## OXSR1 (Non-specific serine/threonine protein kinase) in Gallus gallus

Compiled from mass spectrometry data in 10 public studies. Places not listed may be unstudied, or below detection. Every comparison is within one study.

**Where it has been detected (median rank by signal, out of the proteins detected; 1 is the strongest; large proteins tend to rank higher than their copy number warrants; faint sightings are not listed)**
- midbrain | no. 590 of 5800 (1 study)
- chondrogenic micromass culture | no. 900 of 5900 (1 study)
- brain | no. 1300 of 6300 (1 study)
- DT40 cells | no. 1700 of 5100 (2 studies, 1300 to 2000)
- liver | no. 1800 of 5300 (1 study)
- bursa of Fabricius (Gallus gallus with Reticuloendotheliosis virus) | no. 1900 of 5600 (1 study)
- embryonic fibroblasts | no. 1400 of 2300 (1 study)

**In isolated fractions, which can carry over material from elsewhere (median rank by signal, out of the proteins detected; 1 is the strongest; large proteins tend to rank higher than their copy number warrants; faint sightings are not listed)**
- DT40 cells, chromatin | no. 340 of 4200 (1 study)

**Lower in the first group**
- day 15 vs day 1 of chondrogenic culture [chondrogenic micromass cultures from chicken embryonic limb bud chondroprogenitor cells]: 2.2x (n=3)
- day 6 vs day 1 of chondrogenic culture [chondrogenic micromass cultures from chicken embryonic limb bud chondroprogenitor cells]: 2x (n=3)

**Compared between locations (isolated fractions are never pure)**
- migrasomes (collagen) vs cell body [Gallus gallus embryo cells]: 1.5x lower (n=3)
- migrasomes (trypsin) vs cell body [Gallus gallus embryo cells]: 1.6x lower (n=2)

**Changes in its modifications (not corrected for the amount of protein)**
- S339 phosphorylation (A0A3Q2U9U9): cold storage at 16 °C for 1 day vs fresh [chicken embryos (blastoderm)]: 1.3x higher (n=3)
- S339 phosphorylation (A0A3Q2U9U9): diapause (cold storage at 16 °C for about a week) vs fresh [chicken embryos (blastoderm)]: 1.6x higher (n=3)
- S339 phosphorylation (A0A3Q2U9U9): 4 h incubation at 37.8 °C vs diapause [chicken embryos (blastoderm)]: 1.6x lower (n=3)
- S359 phosphorylation (A0A3Q2U9U9): diapause (cold storage at 16 °C for about a week) vs fresh [chicken embryos (blastoderm)]: 1.4x higher (n=3)